Chlorocebus sabaeus Collagen alpha-1(VI) chain (A0A0D9R4H5)

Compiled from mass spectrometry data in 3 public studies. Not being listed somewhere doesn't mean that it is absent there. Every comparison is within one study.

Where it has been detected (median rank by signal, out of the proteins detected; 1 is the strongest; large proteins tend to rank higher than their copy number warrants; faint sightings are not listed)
  Vero E6 cells (Chlorocebus sabaeus with Severe acute respiratory syndrome coronavirus 2)	rank 3500 of 5200 (2 studies, 2800 to 4300)
  Vero E6 cells	rank 3900 of 6100 (1 study)
  COS-7 cells	rank 4600 of 7900 (1 study)